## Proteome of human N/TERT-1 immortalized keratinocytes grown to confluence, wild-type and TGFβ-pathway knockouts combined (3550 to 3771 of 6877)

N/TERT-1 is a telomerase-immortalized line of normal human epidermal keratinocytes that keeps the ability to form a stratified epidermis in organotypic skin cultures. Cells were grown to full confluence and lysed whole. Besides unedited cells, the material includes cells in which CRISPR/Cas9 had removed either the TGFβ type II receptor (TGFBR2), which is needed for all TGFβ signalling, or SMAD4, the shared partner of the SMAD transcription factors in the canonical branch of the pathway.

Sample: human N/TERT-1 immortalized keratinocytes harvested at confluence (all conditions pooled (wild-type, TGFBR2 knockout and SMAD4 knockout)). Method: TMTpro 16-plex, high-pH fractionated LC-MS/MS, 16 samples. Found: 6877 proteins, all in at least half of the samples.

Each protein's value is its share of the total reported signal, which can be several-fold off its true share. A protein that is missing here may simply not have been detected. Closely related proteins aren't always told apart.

| gene | accession | amount (ppm) |
| --- | --- | --- |
| CXXC1 | Q9P0U4 | 22 |
| SYF2 | O95926 | 22 |
| PCGF2 | P35227 | 22 |
| EMB | Q6PCB8 | 22 |
| LACTB2 | Q53H82 | 22 |
| TBC1D20 | Q96BZ9 | 22 |
| TAF5 | Q15542 | 22 |
| GPD1L | Q8N335 | 22 |
| CMC1 | Q7Z7K0 | 22 |
| ATIC | P31939 | 22 |
| MIER1 | Q8N108 | 22 |
| USP34 | Q70CQ2 | 22 |
| COQ3 | Q9NZJ6 | 22 |
| APOE | P02649 | 22 |
| NGFR | P08138 | 22 |
| ESD | P10768 | 22 |
| LYPLAL1 | Q5VWZ2 | 22 |
| VPS39 | Q96JC1 | 22 |
| HDGFL3 | Q9Y3E1 | 22 |
| BPNT1 | O95861 | 22 |
| COL16A1 | Q07092 | 22 |
| XPO7 | Q9UIA9 | 22 |
| SEPTIN8 | Q92599 | 22 |
| VPS4A | Q9UN37 | 22 |
| STRIP1 | Q5VSL9 | 22 |
| CAB39 | Q9Y376 | 22 |
| OTUB1 | Q96FW1 | 22 |
| TRIOBP | Q9H2D6 | 22 |
| CARS1 | P49589 | 22 |
| PLCD1 | P51178 | 22 |
| RSBN1 | Q5VWQ0 | 22 |
| CRABP2 | P29373 | 22 |
| EXOC3 | O60645 | 22 |
| TAF1 | P21675 | 22 |
| PPP4C | P60510 | 22 |
| TXNL1 | O43396 | 22 |
| EDEM2 | Q9BV94 | 22 |
| SETD1A | O15047 | 21 |
| ALG6 | Q9Y672 | 21 |
| MRM1 | Q6IN84 | 21 |
| TMEM131 | Q92545 | 21 |
| DGUOK | Q16854 | 21 |
| TPRG1L | Q5T0D9 | 21 |
| FUCA1 | P04066 | 21 |
| GSDME | O60443 | 21 |
| PRRC2B | Q5JSZ5 | 21 |
| TYK2 | P29597 | 21 |
| EXTL3 | O43909 | 21 |
| C2CD5 | Q86YS7 | 21 |
| PITPNM1 | O00562 | 21 |
| KAT6A | Q92794 | 21 |
| LIPG | Q9Y5X9 | 21 |
| IBA57 | Q5T440 | 21 |
| TRAPPC10 | P48553 | 21 |
| ZFYVE21 | Q9BQ24 | 21 |
| ATL1 | Q8WXF7 | 21 |
| RPP38 | P78345 | 21 |
| TMX4 | Q9H1E5 | 21 |
| MYO10 | Q9HD67 | 21 |
| ZMYM2 | Q9UBW7 | 21 |
| SPTY2D1 | Q68D10 | 21 |
| GPAT4 | Q86UL3 | 21 |
| SLC26A2 | P50443 | 21 |
| CUL5 | Q93034 | 21 |
| FRYL | O94915 | 21 |
| TBC1D5 | Q92609 | 21 |
| SELENON | Q9NZV5 | 21 |
| ME1 | P48163 | 21 |
| RPS27L | Q71UM5 | 21 |
| GDPD3 | Q7L5L3 | 21 |
| YIF1B | Q5BJH7 | 21 |
| MPDZ | O75970 | 21 |
| SRP19 | P09132 | 21 |
| PIGQ | Q9BRB3 | 21 |
| GIT1 | Q9Y2X7 | 21 |
| POMK | Q9H5K3 | 21 |
| TRIM56 | Q9BRZ2 | 21 |
| CNOT3 | O75175 | 21 |
| EXOC7 | Q9UPT5 | 21 |
| KIRREL1 | Q96J84 | 21 |
| SQSTM1 | Q13501 | 21 |
| CDK1 | P06493 | 21 |
| TMA16 | Q96EY4 | 21 |
| NLE1 | Q9NVX2 | 21 |
| PRCC | Q92733 | 21 |
| CCNYL1 | Q8N7R7 | 21 |
| VMP1 | Q96GC9 | 21 |
| TERF2 | Q15554 | 21 |
| NUDT9 | Q9BW91 | 21 |
| RBM12 | Q9NTZ6 | 20 |
| INO80 | Q9ULG1 | 20 |
| CAAP1 | Q9H8G2 | 20 |
| VAMP3 | Q15836 | 20 |
| PPP1CB | P62140 | 20 |
| IGSF8 | Q969P0 | 20 |
| SAP30L | Q9HAJ7 | 20 |
| PRSS8 | Q16651 | 20 |
| C1orf167 | Q5SNV9 | 20 |
| VMA21 | Q3ZAQ7 | 20 |
| COX7B | P24311 | 20 |
| AKAP9 | Q99996 | 20 |
| ZYX | Q15942 | 20 |
| CERCAM | Q5T4B2 | 20 |
| TRMT5 | Q32P41 | 20 |
| SNX5 | Q9Y5X3 | 20 |
| ANP32A | P39687 | 20 |
| GPR108 | Q9NPR9 | 20 |
| SRPX | P78539 | 20 |
| GOLPH3L | Q9H4A5 | 20 |
| NEMP1 | O14524 | 20 |
| DPP7 | Q9UHL4 | 20 |
| LSM14B | Q9BX40 | 20 |
| WARS1 | P23381 | 20 |
| POP7 | O75817 | 20 |
| RAB3B | P20337 | 20 |
| EIF4H | Q15056 | 20 |
| BCL2L1 | Q07817 | 20 |
| P3H3 | Q8IVL6 | 20 |
| SNX18 | Q96RF0 | 20 |
| HPSE | Q9Y251 | 20 |
| NFKB1 | P19838 | 20 |
| PYM1 | Q9BRP8 | 20 |
| PTK2 | Q05397 | 20 |
| CD55 | P08174 | 20 |
| SKIC3 | Q6PGP7 | 20 |
| UBQLN1 | Q9UMX0 | 20 |
| SPATS2 | Q86XZ4 | 20 |
| MTPN | P58546 | 20 |
| ROCK1 | Q13464 | 20 |
| EPN3 | Q9H201 | 20 |
| HDHD3 | Q9BSH5 | 20 |
| KRAS | P01116 | 20 |
| TMEM115 | Q12893 | 20 |
| MED4 | Q9NPJ6 | 20 |
| RPUSD4 | Q96CM3 | 20 |
| TNFRSF21 | O75509 | 20 |
| DAXX | Q9UER7 | 20 |
| NRP2 | O60462 | 20 |
| ALG11 | Q2TAA5 | 20 |
| ADCY3 | O60266 | 20 |
| GALNT5 | Q7Z7M9 | 20 |
| OSGEPL1 | Q9H4B0 | 20 |
| CFAP20 | Q9Y6A4 | 20 |
| VPS53 | Q5VIR6 | 20 |
| ACSS1 | Q9NUB1 | 20 |
| NOSIP | Q9Y314 | 20 |
| PCF11 | O94913 | 20 |
| TBC1D23 | Q9NUY8 | 20 |
| TAF6L | Q9Y6J9 | 20 |
| STRN4 | Q9NRL3 | 20 |
| PPP2R2A | P63151 | 20 |
| TAOK3 | Q9H2K8 | 20 |
| FBXO11 | Q86XK2 | 19 |
| LUC7L | Q9NQ29 | 19 |
| DHRS3 | O75911 | 19 |
| MCTS1 | Q9ULC4 | 19 |
| MMAA | Q8IVH4 | 19 |
| TSTD1 | Q8NFU3 | 19 |
| POLD3 | Q15054 | 19 |
| MTG2 | Q9H4K7 | 19 |
| DHDDS | Q86SQ9 | 19 |
| TPX2 | Q9ULW0 | 19 |
| TAPT1 | Q6NXT6 | 19 |
| BAG6 | P46379 | 19 |
| MIF | P14174 | 19 |
| SLU7 | O95391 | 19 |
| MTERF4 | Q7Z6M4 | 19 |
| NAV1 | Q8NEY1 | 19 |
| COMTD1 | Q86VU5 | 19 |
| COX18 | Q8N8Q8 | 19 |
| NEPRO | Q6NW34 | 19 |
| DCAF7 | P61962 | 19 |
| TXNDC11 | Q6PKC3 | 19 |
| BLOC1S1 | P78537 | 19 |
| CHST14 | Q8NCH0 | 19 |
| MORF4L1 | Q9UBU8 | 19 |
| HLA-F | P30511 | 19 |
| PCYT1A | P49585 | 19 |
| HELZ | P42694 | 19 |
| PPP1CC | P36873 | 19 |
| MED15 | Q96RN5 | 19 |
| CEP350 | Q5VT06 | 19 |
| ADGRE5 | P48960 | 19 |
| CCDC9B | Q6ZUT6 | 19 |
| TMEM9B | Q9NQ34 | 19 |
| RHOD | O00212 | 19 |
| SUZ12 | Q15022 | 19 |
| CASC3 | O15234 | 19 |
| BORCS7 | Q96B45 | 19 |
| GFER | P55789 | 19 |
| RGPD5 | Q99666 | 19 |
| PLD1 | Q13393 | 19 |
| OSTM1 | Q86WC4 | 19 |
| IDE | P14735 | 19 |
| SAP30 | O75446 | 19 |
| SLC9A6 | Q92581 | 19 |
| GLIPR2 | Q9H4G4 | 19 |
| NSMCE2 | Q96MF7 | 19 |
| ATR | Q13535 | 19 |
| COQ5 | Q5HYK3 | 19 |
| INTS9 | Q9NV88 | 19 |
| FAM114A2 | Q9NRY5 | 19 |
| BORCS6 | Q96GS4 | 19 |
| REXO2 | Q9Y3B8 | 19 |
| TSN | Q15631 | 19 |
| TMPPE | Q6ZT21 | 19 |
| SP140L | Q9H930 | 19 |
| GBP6 | Q6ZN66 | 19 |
| SCCPDH | Q8NBX0 | 19 |
| ANP32CP | O43423 | 19 |
| ODF2 | Q5BJF6 | 19 |
| ANPEP | P15144 | 19 |
| NSMCE1 | Q8WV22 | 19 |
| TRIM32 | Q13049 | 19 |
| ZFYVE27 | Q5T4F4 | 19 |
| TADA3 | O75528 | 19 |
| TMEM237 | Q96Q45 | 19 |
| PRKCD | Q05655 | 19 |
| OSBPL6 | Q9BZF3 | 19 |
| TRAM2 | Q15035 | 18 |
| RSRC1 | Q96IZ7 | 18 |
| MPZL2 | O60487 | 18 |